# PS 18:1_20:0

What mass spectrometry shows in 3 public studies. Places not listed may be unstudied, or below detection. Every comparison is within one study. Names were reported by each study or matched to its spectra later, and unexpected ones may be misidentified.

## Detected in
tongue (Homo sapiens) | 1 study
feces (Homo sapiens) | 1 study
U2OS cells (Homo sapiens) | 1 study

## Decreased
human feces; colorectal adenoma vs healthy controls: 3.7× (n=30)
tongue epithelial tissue of oral cancer patients; oral squamous cell carcinoma vs healthy contralateral tongue tissue: 2.4× (n=10)